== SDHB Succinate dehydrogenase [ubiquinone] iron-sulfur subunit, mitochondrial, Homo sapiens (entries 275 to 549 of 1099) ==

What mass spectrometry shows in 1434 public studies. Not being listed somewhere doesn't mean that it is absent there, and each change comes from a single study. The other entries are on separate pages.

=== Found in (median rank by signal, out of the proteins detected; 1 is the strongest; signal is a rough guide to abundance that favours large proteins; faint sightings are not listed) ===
dorsolateral prefrontal cortex	#690 of 2800 (1 study)
cervical squamous cell carcinoma cells	#1000 of 6300 (1 study)
adipose tissue mast cells	#710 of 3000 (1 study)
iPSC-derived retinal pigment epithelium	#1100 of 7600 (1 study)
distal colon	#510 of 1600 (1 study)
OMM2.3 cells	#740 of 3300 (1 study)
OVCAR-3 cells	#1100 of 7300 (3 studies, 940 to 1200)
pericytes	#1000 of 6500 (1 study)
ileal surface epithelium	#420 of 1100 (1 study)
SK-MEL-28 cells	#1100 of 7000 (2 studies, 990 to 1200)
iPSC-derived neural cells	#1200 of 8300 (1 study)
medulloblastoma	#1100 of 7700 (2 studies, 1000 to 1300)
carotid atherosclerotic plaque	#720 of 3000 (2 studies, 540 to 900)
C3A cells	#770 of 3400 (1 study)
MKL-1 cells (Homo sapiens with Merkel cell polyomavirus)	#820 of 3900 (1 study)
peripheral blood leukocytes	#840 of 4100 (1 study)
HepAD38 cells	#870 of 4400 (1 study)
Huh-7 Lunet cells	#680 of 2700 (1 study)
SW1990 cells	#1100 of 7000 (1 study)
kidney endothelial cells	#1200 of 8500 (1 study)
CD34+ bone marrow cells	#850 of 4100 (1 study)
dermal fibroblasts	#970 of 5300 (10 studies, middle half 800 to 1000)
Ewing sarcoma cells	#1100 of 7300 (1 study)
white matter	#740 of 3100 (4 studies, 550 to 1300)
fibroblasts	#1000 of 5700 (6 studies, 670 to 2100)
MFM223 and MDA-MB-231 cells	#1100 of 6900 (1 study)
pancreatic neuroendocrine neoplasm	#1100 of 7000 (1 study)
SK-N-BE(2) cells (Homo sapiens with Human alphaherpesvirus 3)	#1000 of 5600 (1 study)
parietal cortex	#820 of 3700 (1 study)
vertebra	#1000 of 5700 (1 study)
neurons	#1000 of 5800 (1 study)
iPSC-derived midbrain dopaminergic neurons	#1100 of 6800 (2 studies, 990 to 1200)
KCNR cells	#1300 of 8700 (1 study)
Expi293F cells	#790 of 3400 (1 study)
SNU-387 cells	#1100 of 6300 (2 studies, 850 to 1300)
double-positive cells	#1000 of 5800 (1 study)
PeTa cells	#820 of 3700 (1 study)
SK-MEL-147 cells	#1200 of 8000 (1 study)
melanoma	#1200 of 7300 (3 studies, 900 to 4700)
synovial fibroblasts	#1100 of 6000 (1 study)
patient-derived glioblastoma cells	#870 of 4100 (1 study)
BE(2)-C cells	#1000 of 5400 (2 studies, 440 to 1600)
A549 cells	#1100 of 6200 (29 studies, middle half 820 to 1200)
articular chondrocytes	#1200 of 7200 (1 study)
Purkinje cells	#800 of 3400 (1 study)
DU145 cells	#1100 of 6200 (2 studies, 700 to 1500)
hippocampal graft (Homo sapiens with Mus musculus)	#1200 of 7600 (1 study)
urinary bladder	#940 of 4600 (1 study)
HK-2 cells (Homo sapiens with Severe acute respiratory syndrome coronavirus 2)	#920 of 4300 (1 study)
rectal cancer	#890 of 4000 (1 study)
liver endothelial cells	#1300 of 8400 (1 study)
brown adipocytes	#780 of 3100 (1 study)
OVCAR-8 cells	#1100 of 6000 (3 studies, 890 to 1800)
esophagus	#740 of 2800 (6 studies, 630 to 1900)
KYSE-270 cells	#1300 of 8300 (1 study)
prostate cancer organoids	#1200 of 7100 (1 study)
SK-OV-3 cells	#940 of 4400 (4 studies, 660 to 1300)
glomeruli	#890 of 4000 (2 studies, 880 to 900)
pancreas	#960 of 4500 (5 studies, 660 to 2400)
OV81.2 cells	#1200 of 7200 (1 study)
medulloblastoma tumor	#1300 of 8300 (1 study)
Huh7 cells (Homo sapiens with Severe acute respiratory syndrome coronavirus 2)	#1100 of 5900 (2 studies, 720 to 1500)
Panc-1 cells	#1100 of 5600 (8 studies, middle half 930 to 1200)
OMM2.5 cells	#830 of 3400 (1 study)
tumor-associated macrophages	#980 of 4700 (2 studies, 250 to 1700)
Kasumi-1 cells	#1000 of 5200 (2 studies, 790 to 1300)
HFF-1 cells (Homo sapiens with Human betaherpesvirus 5)	#1000 of 5100 (1 study)
duodenum	#520 of 1300 (2 studies, 500 to 550)
RPMI-8226 cells	#1100 of 6200 (2 studies, 970 to 1300)
A431 cells	#1100 of 6200 (4 studies, 750 to 1300)
urothelial tumor cells	#880 of 3700 (1 study)
pluripotent stem cells	#1100 of 5600 (1 study)
Jurkat cells	#1100 of 6200 (17 studies, middle half 850 to 1800)
metastatic pancreatic ductal adenocarcinoma tumor	#1200 of 7000 (1 study)
RC-K8 cells	#1300 of 7800 (1 study)
PNT1A cells	#1100 of 5300 (1 study)
thymus	#810 of 3100 (1 study)
OCI-AML5 cells	#1100 of 5900 (1 study)
cardiac endothelial cells	#1300 of 8400 (1 study)
luminal progenitor cells	#1100 of 5800 (1 study)
AGS cells	#1100 of 5300 (3 studies, 960 to 1400)
pancreatic tumor epithelium	#830 of 3200 (1 study)
pelvis	#1100 of 5400 (1 study)
perirhinal cortex	#1000 of 4900 (1 study)
SaOS-2 cells	#1200 of 7000 (1 study)
H4 cells	#1100 of 5100 (1 study)
cancer-associated fibroblasts	#1200 of 6700 (2 studies, 620 to 1800)
monocytes (Homo sapiens with Zika virus)	#800 of 2800 (1 study)
MDA-MB-231 cells	#1000 of 4700 (35 studies, middle half 810 to 1200)
LX-2 cells	#1300 of 7300 (2 studies, 1200 to 1400)
HCC1937 cells	#950 of 4100 (1 study)
HBLAK cells	#730 of 2400 (1 study)
microglia	#1300 of 7200 (1 study)
T cells	#920 of 3700 (7 studies, 520 to 1000)
HFFF-TERT fibroblasts	#1300 of 6900 (2 studies, 1100 to 1400)
skin organoid epidermis	#1300 of 7100 (1 study)
HT-29 cells	#1300 of 7100 (6 studies, 930 to 1900)
NB4 cells	#1100 of 4900 (2 studies, 810 to 1300)
HFFF-TERT fibroblasts (Homo sapiens with Vaccinia virus)	#1300 of 6900 (2 studies, 1200 to 1300)
NCI-H23 cells	#1100 of 5400 (2 studies, 840 to 1400)
iPSC-derived cardiac cells	#1300 of 6800 (1 study)
HT-1080 cells	#1100 of 5000 (5 studies, 590 to 1700)
telencephalic organoids	#1200 of 5900 (1 study)
thyroid gland	#970 of 4000 (3 studies, 540 to 1000)
SK-N-SH cells (Homo sapiens with Severe acute respiratory syndrome coronavirus 2)	#1000 of 4600 (1 study)
HAP1 cells	#1300 of 7000 (12 studies, middle half 840 to 1500)
MAST109 cells	#1400 of 8700 (1 study)
pancreatic duct-like organoids	#1100 of 5200 (2 studies, 890 to 1300)
intracellular in epithelial cells (Pseudomonas aeruginosa with Homo sapiens)	#1000 of 4200 (1 study)
motor cortex	#860 of 3000 (1 study)
Mast97 cells	#1400 of 8700 (1 study)
HUVEC	#1200 of 6300 (6 studies, 660 to 1700)
testis	#960 of 3900 (2 studies, 920 to 1000)
Caco-2 cells (Homo sapiens with Severe acute respiratory syndrome coronavirus 2)	#1100 of 5100 (4 studies, 950 to 1800)
SW1463 cells	#1400 of 8600 (1 study)
Panc 10.05 cells	#1200 of 5500 (1 study)
THP-1 cells	#1100 of 4600 (18 studies, middle half 900 to 1300)
SIG-M5 cells	#1200 of 5800 (1 study)
JJN-3 cells	#1500 of 8400 (1 study)
HL-60 cells	#1200 of 5400 (5 studies, 810 to 2500)
Caco-2 cells	#1100 of 5200 (5 studies, 540 to 3300)
MDA-MB-468 cells	#1200 of 5600 (5 studies, 670 to 1400)
imBMEP-A cells	#940 of 3500 (1 study)
naive B cells	#910 of 3300 (2 studies, 770 to 1000)
MelJuSo cells	#1100 of 5000 (2 studies, 940 to 1300)
Ewing sarcoma xenograft tumors (Homo sapiens with Mus musculus)	#1200 of 5600 (1 study)
NCI-H2030 cells	#1200 of 5600 (2 studies, 830 to 1600)
BEAS-2B cells	#1200 of 5200 (2 studies, 480 to 1800)
coronary artery	#470 of 880 (1 study)
keratinocytes	#1000 of 4100 (6 studies, 540 to 1300)
UPMM3 cells	#910 of 3200 (1 study)
mature monocyte-derived dendritic cells (Homo sapiens with human herpesvirus 2)	#990 of 3800 (1 study)
gingival epithelial cells	#540 of 1100 (1 study)
monocyte-derived macrophages	#1000 of 4300 (9 studies, middle half 920 to 1400)
LPS141 cells	#1300 of 6600 (1 study)
HCT116 cells	#1200 of 5300 (33 studies, middle half 930 to 1400)
vertebral bone marrow	#440 of 760 (1 study)
visceral adipose tissue	#760 of 2300 (3 studies, 700 to 1100)
pancreatic stellate cells	#1000 of 4200 (1 study)
AC16 cells (Homo sapiens with Severe acute respiratory syndrome coronavirus 2)	#1100 of 4400 (1 study)
stem cell-derived cardiomyocyte aggregates	#1000 of 4000 (1 study)
mitral valve	#880 of 3000 (1 study)
KBM-7 cells	#1400 of 7500 (1 study)
HLE-B3 cells	#1100 of 4600 (1 study)
KMS-34 cells	#1100 of 4700 (1 study)
ARPE-19 cells	#1300 of 6600 (2 studies, 1300 to 1400)
metastatic tumor	#750 of 2100 (1 study)
NCI-H1650 cells	#950 of 3300 (1 study)
induced regulatory T cells	#970 of 3500 (1 study)
HFFF-TERT fibroblasts (Homo sapiens with human cytomegalovirus)	#1200 of 5800 (1 study)
HaCaT cells (Homo sapiens with Human alphaherpesvirus 1)	#1300 of 5800 (1 study)
Ramos cells	#1100 of 4500 (5 studies, 830 to 1100)
meningioma	#660 of 1600 (2 studies, 550 to 770)
placental villi	#940 of 3200 (1 study)
UT-7 cells	#1300 of 5900 (1 study)
trophectoderm-like cells	#1500 of 8600 (1 study)
head and neck squamous cell carcinoma tumor	#1600 of 9200 (1 study)
SK-N-BE(2)-C cells	#1100 of 4700 (1 study)
1321N1 cells	#1700 of 11000 (1 study)
HEL92.1.7 cells	#1300 of 5800 (1 study)
SKOV3-IP1 cells	#1300 of 6300 (1 study)
U-87 MG cells	#1400 of 7400 (3 studies, 490 to 1600)
brainstem	#1100 of 4000 (1 study)
RERF-LC-KJ cells	#950 of 3300 (1 study)
stem cell-derived cerebral organoids	#1200 of 5600 (1 study)
umbilical cord blood	#780 of 2200 (1 study)
Burkitt lymphoma tumor	#1200 of 4900 (1 study)
HBEC3-KT cells	#1100 of 4600 (1 study)
DKFZ-BT66 cells	#1300 of 5700 (1 study)
ERα-CALUX cells	#1100 of 4700 (1 study)
cytotrophoblast progenitor cells	#900 of 2900 (1 study)
fibroblasts (Homo sapiens with human cytomegalovirus)	#1400 of 6600 (1 study)
breast	#1100 of 4200 (4 studies, 810 to 1300)
SUM159PT cells	#1300 of 5600 (6 studies, 830 to 1600)
293T cells	#1200 of 5400 (2 studies, 600 to 1900)
MM6 cells	#1300 of 5900 (1 study)
Hs 766T cells	#830 of 2400 (2 studies, 630 to 1000)
A549-ACE2 cells	#1300 of 5700 (3 studies, 580 to 2200)
thyroid	#760 of 2000 (2 studies, 420 to 1100)
iPSC-derived astrocytes (Homo sapiens with JC polyomavirus)	#1500 of 7600 (1 study)
kidney organoids	#1100 of 3800 (2 studies, 720 to 1400)
skin	#1000 of 3400 (10 studies, middle half 860 to 1100)
A549 cells (Homo sapiens with Human adenovirus C serotype 5)	#1300 of 5600 (1 study)
granulosa cells	#1100 of 4000 (4 studies, 780 to 1500)
MOLT-4 cells	#1300 of 5600 (2 studies)
mature monocyte-derived dendritic cells (Homo sapiens with human herpesvirus 1)	#1000 of 3800 (1 study)
Calu-3 cells (Homo sapiens with Severe acute respiratory syndrome coronavirus 2)	#1500 of 7400 (4 studies, 910 to 1900)
A431/CCKBR cells	#1000 of 3500 (1 study)
A549-ACE2 cells (Homo sapiens with Severe acute respiratory syndrome coronavirus 2)	#1300 of 5700 (3 studies, 680 to 2000)
A549 cells (Homo sapiens with Influenza B virus)	#1300 of 5300 (1 study)
cancer cell lines	#1400 of 6900 (2 studies, 680 to 2200)
myospheres	#860 of 2500 (1 study)
Hs 578T cells	#1300 of 5600 (2 studies, 660 to 1900)
SK-N-SH cells	#1000 of 3300 (1 study)
intestinal epithelial cell monolayers	#1300 of 5500 (1 study)
MOLM-13 cells	#1200 of 4800 (4 studies, 1100 to 2500)
sonicate fluid	#910 of 2700 (1 study)
esophageal epithelium	#870 of 2500 (1 study)
SW620 cells	#1200 of 5000 (6 studies, 860 to 1900)
K029A cells	#1400 of 6600 (1 study)
SEM cells	#1600 of 8100 (1 study)
H460 cells	#1200 of 4800 (2 studies, 1000 to 1400)
amnion	#810 of 2100 (1 study)
PC-3 cells	#1300 of 5800 (10 studies, middle half 1200 to 1600)
cultured cancer cells	#1600 of 8300 (1 study)
glioblastoma	#1100 of 3600 (7 studies, 600 to 2400)
organotypic epidermis	#1400 of 6700 (1 study)
TEX cells	#1500 of 6800 (1 study)
embryonic stem cells	#1500 of 7100 (6 studies, 1200 to 2000)
adipose-derived stem cells	#980 of 3100 (1 study)
limbal epithelial stem cells	#1100 of 4100 (1 study)
tonsil	#1100 of 3600 (2 studies, 990 to 1100)
A-498 cells	#1500 of 7400 (1 study)
lung	#1000 of 3400 (9 studies, middle half 810 to 1100)
induced neurons	#1400 of 5900 (5 studies, 1100 to 2000)
monocyte-derived mature dendritic cells (Homo sapiens with Human alphaherpesvirus 1)	#1100 of 3900 (1 study)
OCI-Ly1 cells	#1600 of 7900 (1 study)
SU.86.86 cells	#1600 of 7900 (1 study)
retina	#1100 of 4100 (2 studies, 1000 to 1300)
aortic valve	#1100 of 3800 (1 study)
induced pluripotent stem cells	#1500 of 7300 (17 studies, middle half 1100 to 2300)
BPH1 cells	#720 of 1600 (1 study)
MCF-7 cells	#1200 of 4600 (30 studies, middle half 990 to 1700)
DLD-1 cells	#1400 of 5600 (6 studies, 710 to 2000)
LS174T cells	#1200 of 4700 (2 studies, 1100 to 1400)
placental villi (Homo sapiens with Zika virus)	#1000 of 3200 (1 study)
stem cell-derived islets	#1200 of 4700 (1 study)
cardiac fibroblasts	#1000 of 3200 (2 studies, 800 to 1300)
platelets	#1100 of 3500 (5 studies, 830 to 1500)
neural stem cells	#1700 of 8400 (2 studies, 1600 to 1800)
monocytes	#980 of 2900 (4 studies, 680 to 1200)
U2OS cells	#1300 of 5000 (19 studies, middle half 1100 to 1800)
CD3+ T cells	#1000 of 3100 (1 study)
SH-SY5Y cells	#1600 of 7500 (13 studies, middle half 970 to 1900)
C1R cells	#860 of 2200 (1 study)
mature monocyte-derived dendritic cells	#1100 of 3800 (1 study)
T47D cells	#1200 of 4300 (8 studies, middle half 750 to 1400)
HEK293T cells (Homo sapiens with Severe acute respiratory syndrome coronavirus 2)	#1300 of 5200 (1 study)
tubulointerstitium	#660 of 1300 (1 study)
hepatic stellate cells	#1500 of 6400 (1 study)
HaCaT cells	#1000 of 3200 (8 studies, middle half 920 to 1200)
SK-N-SH cells (Homo sapiens with Japanese encephalitis virus)	#1000 of 3200 (1 study)
NCI-H1975 cells	#1400 of 5500 (2 studies, 810 to 1900)
regulatory T cells	#1000 of 3100 (1 study)
A549 cells (Homo sapiens with Severe acute respiratory syndrome coronavirus 2)	#1200 of 4100 (4 studies, 900 to 1600)
small intestine epithelium	#550 of 890 (1 study)
pancreatic β-like cell spheroids	#900 of 2400 (1 study)
sputum	#950 of 2600 (1 study)
LM3 cells	#1400 of 5300 (1 study)
trophoblast stem cells	#1300 of 5200 (2 studies, 1200 to 1500)
THP-1 macrophages (Homo sapiens with Vaccinia virus)	#1600 of 7200 (1 study)
appendix	#840 of 2000 (1 study)
monocyte-derived mature dendritic cells (Homo sapiens with Human alphaherpesvirus 2)	#1200 of 3900 (1 study)
trophectoderm stem cells	#1000 of 3000 (1 study)
hematopoietic stem cells	#1100 of 3500 (1 study)
aortic smooth muscle cells	#1400 of 5300 (1 study)
SK-N-SH cells (Homo sapiens with West Nile virus)	#1100 of 3200 (1 study)
glioblastoma primary cells	#1100 of 3200 (1 study)
urothelial cells (Homo sapiens with BK polyomavirus)	#1600 of 7500 (1 study)
bone marrow leukemic blasts	#880 of 2200 (1 study)
intestine	#920 of 2400 (2 studies, 750 to 1100)
coronary artery endothelial cells	#1300 of 4700 (3 studies, 1000 to 1700)
SD-1 cells	#1400 of 5700 (1 study)
C-28/I2 cells	#1200 of 3800 (1 study)
monocyte-derived mature dendritic cells	#1200 of 3900 (1 study)
colon organoids	#1100 of 3300 (3 studies, 700 to 1300)
cartilage chondrocytes	#1100 of 3100 (1 study)
alveolar type 2 epithelial cells	#980 of 2600 (1 study)
A549 cells (Homo sapiens with Simian adenovirus Y25 with Severe acute respiratory syndrome coronavirus 2)	#1500 of 6400 (1 study)
urothelial cells	#1700 of 7500 (1 study)
UPMD2 cells	#1100 of 3200 (1 study)
bone marrow stromal cells	#1000 of 2800 (2 studies, 880 to 1200)
pleura	#1400 of 5500 (1 study)
HPAF-II cells	#1000 of 2700 (3 studies, 510 to 1500)
NCH82 cells	#990 of 2600 (1 study)